Metabolites of Plasmodium falciparum D6 trophozoite-infected human red blood cells

Human red blood cells infected with the drug-sensitive D6 strain of the malaria parasite Plasmodium falciparum were collected at the trophozoite stage and extracted with methanol. A targeted panel of polar metabolites was then measured by negative-mode LC-MS. Extracts of infected red cells contain both host erythrocyte and parasite metabolites.

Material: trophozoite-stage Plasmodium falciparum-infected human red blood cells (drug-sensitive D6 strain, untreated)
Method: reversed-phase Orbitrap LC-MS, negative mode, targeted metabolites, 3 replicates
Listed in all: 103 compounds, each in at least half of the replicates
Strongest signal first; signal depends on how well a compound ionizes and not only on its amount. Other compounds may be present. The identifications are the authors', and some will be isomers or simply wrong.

Glutathione disulfide
Glutathione
ADP
AMP or dGMP
Glutamic acid
UMP
UDP-N-acetylglucosamine
GMP
Glucose 6-phosphate or Glucose 1-phosphate
UDP
CDP-ethanolamine
Dimethylglycine
UDP-glucose
6-Phosphogluconic acid
GABA
ATP
CMP
Pyroglutamic acid
2,3-Bisphosphoglyceric acid
CDP
GDP
2-Aminooctanoic acid
dTMP
Gluconic acid
Aspartic acid
dTDP
S-Adenosylhomocysteine
Fructose 1,6-bisphosphate
NADP+
IMP
Glycerol 3-phosphate
dCDP
Malic acid
N-Acetylglutamic acid
FAD
UTP
Isocitric acid or Citric acid or Isocitric acid or Citric acid
dAMP
Fumaric acid
2-Oxoglutaric acid
Lactic acid
Succinic acid
Folic acid
cAMP
GTP
UDP-glucuronic acid
dCMP
Sedoheptulose bisphosphate
Citraconic acid
Phosphoserine
CTP
CDP-choline
3-Phosphoglyceric acid
ADP-glucose
5'-Methylthioadenosine
Tryptophan
7-Methylguanosine
Octulose bisphosphate
Phosphoenolpyruvic acid
Atrolactic acid or Phenyllactic acid
Inosine
dCTP
dTTP
N-Acetylalanine
Adenine
Phenylalanine
NADPH
Guanosine
NADH
Sedoheptulose 1-phosphate or Sedoheptulose 7-phosphate
Pantothenic acid
N-Carbamoylaspartic acid
N-Acetylglucosamine 1-phosphate or N-Acetylglucosamine 6-phosphate
Pyruvic acid
Acetyl-CoA
Hydroxyisocaproic acid
Cholesterol sulfate
Glyceric acid
Glucono-delta-lactone
Pyridoxamine
Hydroxyphenylpyruvic acid
Erythrose 4-phosphate
CoA
Dimethylarginine
Aconitic acid
dATP
FMN
Adenosine 5'-phosphosulfate
Nicotinic acid
myo-Inositol
PRPP
Acetoacetic acid
Purine
4-Pyridoxic acid
Thymidine
XMP
Uric acid
Orotic acid
3-Methylphenylacetic acid
Dihydroorotic acid
IDP
Dihydroxyacetone phosphate
AICAR

Glutathione and its disulfide, adenine nucleotides and glutamate lead the list, as expected for red-cell cytosol, which is rich in glutathione.